# petB (Cytochrome b), Pseudomonas putida

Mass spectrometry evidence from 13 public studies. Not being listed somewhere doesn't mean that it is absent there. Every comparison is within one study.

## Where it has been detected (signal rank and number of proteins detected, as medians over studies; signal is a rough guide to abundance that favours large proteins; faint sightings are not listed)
cultured cells; rank 730 of 2000 (13 studies, middle half 580 to 1100)

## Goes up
Pseudomonas putida KT2440 wild-type strain cultures; acetate vs glucose as carbon source: 2-fold (n=3)
cells of engineered Pseudomonas putida KT2440 strains; evolved strain LSM1 vs parental strain JE3692, both in glucose minimal medium: 2.6-fold (n=4)
Pseudomonas putida KT2440 CRISPRi strains engineered for isoprenol production; CRISPRi PP_0813+PP_0814+PP_0815 vs control strain: 1.7-fold (n=3)

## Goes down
engineered Pseudomonas putida KT2440 strain grown in M9 minimal medium; p-coumarate added to D-alanine and L-malate vs D-alanine and L-malate alone: 1.6-fold (n=3)
Pseudomonas putida KT2440 strain HGL0496 cultured in M9 glucose medium; isoprenol vs no isoprenol: 3.1-fold (n=3)
Pseudomonas putida KT2440 strain HGL0500 cultured in M9 glucose medium; isoprenol vs no isoprenol: 4.3-fold (n=3)
Pseudomonas putida KT2440 strain HGL0638 cultured in M9 glucose medium; isoprenol vs no isoprenol: 4.6-fold (n=3)
Pseudomonas putida KT2440 strain HGL0640 cultured in M9 glucose medium; isoprenol vs no isoprenol: 1.7-fold (n=3)
Pseudomonas putida KT2440 engineered strain 2595; 48 h vs 8 h in tubes: 1.7-fold (n=3)
Pseudomonas putida KT2440 isoprenol-producing CRISPRi strains; CRISPRi of PP_0813, PP_0815, PP_1317 vs control strain: 4.6-fold (n=3)
Pseudomonas putida KT2440 CRISPRi strains engineered for isoprenol production; CRISPRi PP_0751+PP_1317 vs control strain: quantified only in control (n=3)